prkg1a – cGMP-dependent protein kinase in Danio rerio

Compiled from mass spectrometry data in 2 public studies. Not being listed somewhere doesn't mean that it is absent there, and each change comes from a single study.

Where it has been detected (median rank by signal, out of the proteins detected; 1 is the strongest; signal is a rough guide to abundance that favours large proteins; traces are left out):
• PAC2 cells: #2600 of 6400 (1 study)
• larval trunk: #3600 of 5700 (1 study)

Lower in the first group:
• day 14 (stationary phase) vs day 8 (exponential phase), in zebrafish PAC2 embryonic cell line cultured cells: 1.9× (n=4)
• day 28 (late stationary phase) vs day 4 (early exponential phase), in zebrafish PAC2 embryonic cell line cultured cells: 1.9× (n=3)
• day 18 (early stationary phase) vs day 7 (mid-exponential phase), in zebrafish PAC2 embryonic cell line cultured cells: 1.7× (n=3)